# Drosophila melanogaster 15010468 – Haloacid dehalogenase-like hydrolase domain-containing protein 2 [Q9VLM9]

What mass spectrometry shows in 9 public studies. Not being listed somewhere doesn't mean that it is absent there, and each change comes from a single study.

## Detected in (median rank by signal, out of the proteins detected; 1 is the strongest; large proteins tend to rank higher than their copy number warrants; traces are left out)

S2R+ cells  rank 960 of 4200 (1 study)
prepupa  rank 1400 of 6900 (1 study)
head  rank 1600 of 5300 (3 studies, 1200 to 2400)
larva  rank 2100 of 5100 (2 studies, 900 to 3200)
testis  rank 2500 of 5700 (1 study)

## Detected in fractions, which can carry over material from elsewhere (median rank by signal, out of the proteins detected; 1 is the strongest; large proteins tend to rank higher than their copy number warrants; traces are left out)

L2-4 cells, cytoplasm  rank 900 of 3300 (1 study)

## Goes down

Fl(2)d knockdown vs lacZ control knockdown, in Drosophila S2R+ cells: 1.6× (n=4)
RpS3 heterozygous mutant vs wild type, in wing imaginal discs of third-instar larvae of Drosophila melanogaster: 1.6× (n=3)